UCP1 Mitochondrial brown fat uncoupling protein 1, Homo sapiens [P25874]

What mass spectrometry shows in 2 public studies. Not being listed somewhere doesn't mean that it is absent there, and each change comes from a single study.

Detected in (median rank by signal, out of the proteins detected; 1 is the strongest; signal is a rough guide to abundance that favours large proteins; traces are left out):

- left atrium; #2900 of 5300 (1 study)

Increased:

- in vitro differentiated human SGBS adipocytes | rosiglitazone vs DMSO (8 days) | 12x (n=3)
- in vitro differentiated human SGBS adipocytes | 10 µM TBBPS vs DMSO (8 days) | 9.4x (n=4)
- in vitro differentiated human SGBS adipocytes | 10 µM TCBPS vs DMSO (8 days) | 11x (n=4)

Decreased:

- in vitro differentiated human SGBS adipocytes | 10 µM TBBPA vs DMSO (8 days) | 2.8x (n=4)
- in vitro differentiated human SGBS adipocytes | 10 µM TCBPA vs DMSO (8 days) | 3.7x (n=4)